== SHISA4 Protein shisa-4 in Sus scrofa ==

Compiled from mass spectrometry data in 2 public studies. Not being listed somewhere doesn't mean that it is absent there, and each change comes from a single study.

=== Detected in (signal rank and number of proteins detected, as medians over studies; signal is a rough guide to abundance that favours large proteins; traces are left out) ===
• caudate nucleus; no. 2500 of 5100 (1 study)
• lung; no. 2800 of 6100 (1 study)
• cerebral cortex; no. 3000 of 4600 (1 study)